RIN2 (Ras and Rab interactor 2) in Homo sapiens [Q8WYP3]

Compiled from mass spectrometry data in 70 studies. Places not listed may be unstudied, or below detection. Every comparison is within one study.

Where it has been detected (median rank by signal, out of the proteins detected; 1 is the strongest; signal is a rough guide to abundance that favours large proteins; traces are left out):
T-ALL cells: #150 of 7500 (1 study)
WM239A cells: #720 of 7200 (1 study)
HCCLM3 cells: #1700 of 5800 (1 study)
MRC-5 cells: #2100 of 5900 (1 study)
MRC-5 cells (Homo sapiens with Simian adenovirus Y25 with Severe acute respiratory syndrome coronavirus 2): #2200 of 5900 (1 study)
PC-3 cells: #2600 of 7900 (2 studies, 2200 to 3000)
OKF6/TERT1 cells: #2000 of 4100 (1 study)
urothelial cells (Homo sapiens with BK polyomavirus): #3400 of 7500 (1 study)
intestinal organoid monolayers (Homo sapiens with microbial community): #3100 of 6300 (1 study)
lung: #3900 of 9800 (2 studies, 1700 to 6100)
urothelial cells: #3400 of 7500 (1 study)
PSN1 cells: #3800 of 8900 (1 study)
iPSC-derived dopaminergic neurons: #3800 of 8800 (1 study)
white matter: #3400 of 6900 (1 study)
colon organoids: #3700 of 7400 (1 study)
skin-derived mast cells: #2700 of 4100 (1 study)
fibroblasts: #3700 of 7300 (1 study)
fibroblasts (Homo sapiens with Murine respirovirus): #3800 of 7300 (1 study)
iPSC-derived macrophages: #3800 of 7200 (2 studies, 1800 to 5700)
renal proximal tubular epithelial cells: #4100 of 7500 (1 study)
EA.hy926 cells: #4200 of 7900 (2 studies, 2900 to 5500)
pancreatic tumor: #4200 of 7600 (1 study)
LM2 cells: #4100 of 7400 (1 study)
dermal fibroblasts: #4000 of 6700 (2 studies, 2800 to 5100)
placenta barrier model: #4100 of 7000 (1 study)
lung endothelial cells: #4500 of 8500 (1 study)
HUVEC: #4200 of 7500 (4 studies, 3900 to 5200)
renal proximal tubular epithelial cells (Homo sapiens with BK polyomavirus): #4300 of 7500 (1 study)
AsPC-1 cells: #4000 of 6700 (1 study)
pleura: #3700 of 5500 (1 study)
A549 cells: #4500 of 8000 (6 studies, 2500 to 6200)
DKFZ-BT66 cells: #3800 of 5700 (1 study)
umbilical vein endothelial cells: #4000 of 5900 (2 studies, 3400 to 4500)
endothelial colony forming cells: #4700 of 8300 (1 study)
iPSC-derived microglia: #4200 of 6500 (1 study)
aortic endothelial cells: #4800 of 8600 (1 study)
liver endothelial cells: #4900 of 8400 (1 study)
blood outgrowth endothelial cells: #4900 of 8300 (1 study)
cardiac endothelial cells: #5000 of 8400 (1 study)
brain endothelial cells: #5000 of 8500 (1 study)
kidney endothelial cells: #5100 of 8500 (1 study)
iPSC-derived endothelial cells: #4600 of 6700 (1 study)
HT-1080 cells: #5400 of 8900 (1 study)
articular chondrocytes: #5000 of 7200 (1 study)
lentoid bodies: #6000 of 8700 (1 study)
LS180 cells: #6800 of 11000 (1 study)
HEK293 cells: #7000 of 11000 (1 study)
1321N1 cells: #7100 of 11000 (1 study)
HCT116 cells: #7100 of 11000 (1 study)
Huh7 cells: #7100 of 10000 (2 studies, 6700 to 7400)

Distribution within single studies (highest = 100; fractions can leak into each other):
thyroid cancer cells 100, soft tissue cancer cell lines 19, kidney cancer cell lines 18, pleura cancer cell lines 10, down to skin cancer cell lines 4
SK-BR-3 cells 100, HCC1569 cells 80, HCC70 cells 63, HCC1187 cells 56, down to LCC2 cells 30
HCC2157 cells 100, MDA-MB-231 cells 85, MDA-MB-468 cells 74, SUM185PE cells 74, down to BT-549 cells 46

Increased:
human 1BR3-hTERT immortalized fibroblasts; 6 Gy irradiation (48 h) vs untreated, in PBRM1 knockout cells: 2.5-fold (n=2)
human A431 epidermoid carcinoma cells; gefitinib (48 h) vs untreated, both with control siRNA: 1.5-fold (n=3)
human A431 epidermoid carcinoma cells; gefitinib (48 h) vs untreated, both with BCL6 siRNA: 1.4-fold (n=3)
differentiated epithelial cells of human colon organoids grown in vitro vs stem cells of human colon organoids grown in vitro; differentiated cells vs stem cells: 2.3-fold (n=3)
human HFFF-TERT fibroblasts; MG132 (from 2 h after infection) vs no MG132, in vaccinia virus infection at 12 h: 1.9-fold (n=3)
human IMR90 lung fibroblasts; 8 uM Bortezomib (4 h) vs untreated, proliferative cells: 2-fold (n=4)
human IMR90 lung fibroblasts; 8 uM Bortezomib (4 h) vs untreated, senescent cells: 2.1-fold (n=4)
H9 human embryonic stem cells differentiating into induced neurons by NGN2 induction; day 1 vs day 0 of neuronal differentiation: 3.2-fold (n=2)
H9 human embryonic stem cells differentiating into induced neurons by NGN2 induction; day 2 vs day 0 of neuronal differentiation: 6.6-fold (n=2)
H9 human embryonic stem cells differentiating into induced neurons by NGN2 induction; day 4 vs day 0 of neuronal differentiation: 12-fold (n=2)
H9 human embryonic stem cells differentiating into induced neurons by NGN2 induction; day 6 vs day 0 of neuronal differentiation: 15-fold (n=2); this study has 3 more such comparisons
human iPSC-derived endothelial cells vs human induced pluripotent stem cells; iPSC-derived endothelial cells (day 21) vs undifferentiated iPSCs: quantified only in iEC (n=3)
human iPSC-derived macrophages (KOLF2 line) differentiated in culture; LPS (24 h) vs unstimulated: 1.6-fold (n=3)
human KOLF2.1J iPSCs differentiated into neurons in culture; day 3 of neuronal differentiation vs undifferentiated iPSCs: quantified only in day 3 (n=5)
human KOLF2.1J iPSCs differentiated into neurons in culture; day 7 of neuronal differentiation vs undifferentiated iPSCs: quantified only in day 7 (n=5)
human KOLF2.1J iPSCs differentiated into neurons in culture; day 10 of neuronal differentiation vs undifferentiated iPSCs: quantified only in day 10 (n=5)
human KOLF2.1J iPSCs differentiated into neurons in culture; day 14 of neuronal differentiation vs undifferentiated iPSCs: quantified only in day 14 (n=5)
human KOLF2.1J iPSCs differentiated into neurons in culture; day 21 of neuronal differentiation vs undifferentiated iPSCs: quantified only in day 21 (n=5)
human JMSU1 bladder cancer cells; erdafitinib-resistant vs parental: 2.8-fold (n=3)
human MDA-MB-231 breast cancer cells; palbociclib (7 days) vs DMSO, in serum-containing medium: 1.5-fold (n=2)
human PC3 prostate cancer cells vs human RWPE-1 benign prostate epithelial cells; PC3 prostate cancer cells vs benign RWPE-1 cells, both in MEM: 3.2-fold (n=3)
tissue-engineered human veins; reconditioning with whole blood vs decellularized: 1.4-fold (n=15)

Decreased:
human HT-1080 fibrosarcoma cells; RSL3 vs vehicle (DMSO): 1.4-fold (n=3)
proliferative early-passage human IMR90 lung fibroblasts; DMAG-17 (3 days) vs untreated: 1.6-fold (n=3)
human induced pluripotent stem cells 201B7 vs human dermal fibroblasts HDF1388 in culture; iPSC 201B7 vs parental dermal fibroblasts: quantified only in Fibroblasts (n=3)
early-stage non-small cell lung cancer tumours; large cell neuroendocrine carcinoma vs adenocarcinoma: 1.3-fold (n=10)
human PANC-1 pancreatic cancer cells; RMC-7977 (168 h) vs DMSO: 2.1-fold (n=3)
human PaTu-8988T pancreatic cancer cells; 5 uM brequinar (24 h) vs DMSO: 1.6-fold (n=3)
human PC3 cells; compound T (48 h) vs DMSO: 3.1-fold (n=3)
human SW1222 colorectal cancer cells; acidic pH 6.4 vs pH 7.4, both in hypoxia: 1.6-fold (n=3)
human U251 glioblastoma cells under continuous temozolomide treatment; temozolomide for 6 days vs untreated: quantified only in Day 0 (n=5)
human U2OS cells; EL133 vs DMSO: 1.6-fold (n=4)

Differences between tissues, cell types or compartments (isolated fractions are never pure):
Homo sapiens; HUVECs vs iPSCs: quantified only in HUVEC (n=3)

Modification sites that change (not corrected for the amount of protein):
S306 phosphorylation (Q8WYP3): orthotopic xenograft tumours of human HPAF-II pancreatic cancer cells in NSG mice; ETC-159 (56 h) vs vehicle: 1.9-fold higher (n=5)
S322 phosphorylation (Q8WYP3): human BT-474 cells; 10% serum (10 min) vs untreated: 3.3-fold lower (n=4)
S322 phosphorylation (Q8WYP3): human cardiac myocytes (HCM) in culture; 10% serum (10 min) vs untreated: 2.9-fold lower (n=4)
S322 phosphorylation (Q8WYP3): human DLD-1 cells; 10% serum (10 min) vs untreated: 25-fold lower (n=4)
S322 phosphorylation (Q8WYP3): human HaCaT cells; 10% serum (10 min) vs untreated: 9-fold lower (n=4)
S366 phosphorylation (Q8WYP3): human BT-474 cells; 10% serum (10 min) vs untreated: 1.5-fold lower (n=4)
S366 phosphorylation (Q8WYP3): human DLD-1 cells; 10% serum (10 min) vs untreated: 1.9-fold lower (n=4)
S366 phosphorylation (Q8WYP3): human OE19 oesophageal adenocarcinoma cells; lapatinib (24 h) vs DMSO: 2.7-fold higher (n=3)
S395 phosphorylation (Q8WYP3): human HaCaT cells; 10% serum (10 min) vs untreated: 4.4-fold lower (n=4)
S486 phosphorylation (Q8WYP3): human NCI-H358 lung cancer cells; MRTX1257 (24 h) vs DMSO: 1.5-fold higher (n=4)
S486 phosphorylation (Q8WYP3): human HaCaT cells; 10% serum (10 min) vs untreated: 2.2-fold higher (n=4)
S486 phosphorylation (Q8WYP3): differentiated human SGBS adipocytes at day 12; 2 µM rosiglitazone vs solvent control: 1.6-fold lower (n=4)
S486 phosphorylation (Q8WYP3): differentiated human SGBS adipocytes at day 12 vs human SGBS preadipocytes; differentiated adipocytes (solvent) vs preadipocytes: 2.2-fold lower (n=4)
S486 phosphorylation (Q8WYP3): human T24 bladder cancer cells; hypoxia and glucose deprivation vs normoxia and glucose-replete: 2.4-fold lower (n=3)
S501 phosphorylation (Q8WYP3): human HaCaT cells; 10% serum (10 min) vs untreated: 5-fold higher (n=4)
S501 phosphorylation (Q8WYP3): human ML-1 cells; 10% serum (10 min) vs untreated: 2.1-fold higher (n=4)
T392 phosphorylation (Q8WYP3): human ML-1 cells; 10% serum (10 min) vs untreated: 17-fold higher (n=4)
T776 and/or T777 and/or T780 phosphorylation (Q8WYP3): human RPE-1 retinal pigment epithelial cells; DYRK1A(WT)-SFB overexpression vs parental: 2.7-fold higher (n=4)
T776 and/or T777 and/or T780 phosphorylation (Q8WYP3): human RPE-1 retinal pigment epithelial cells; kinase-dead DYRK1A(K188R)-SFB vs wild-type DYRK1A-SFB overexpression: 2.9-fold lower (n=4)
T780 phosphorylation (Q8WYP3): human ML-1 cells; 10% serum (10 min) vs untreated: 3.6-fold higher (n=4)